== RRAGA (Ras-related GTP-binding protein) in Gallus gallus [A0A1D5PFS2] ==

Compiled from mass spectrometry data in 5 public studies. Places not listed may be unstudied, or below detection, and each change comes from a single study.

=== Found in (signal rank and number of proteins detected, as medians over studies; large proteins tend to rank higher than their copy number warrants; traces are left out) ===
- midbrain; #1800 of 5800 (1 study)
- brain; #2100 of 6300 (1 study)
- chondrogenic micromass culture; #2200 of 5900 (1 study)
- liver; #3400 of 5300 (1 study)
- bursa of Fabricius (Gallus gallus with Reticuloendotheliosis virus); #3700 of 5600 (1 study)

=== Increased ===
- day 15 vs day 1 of chondrogenic culture [chondrogenic micromass cultures from chicken embryonic limb bud chondroprogenitor cells]: 1.5-fold (n=3)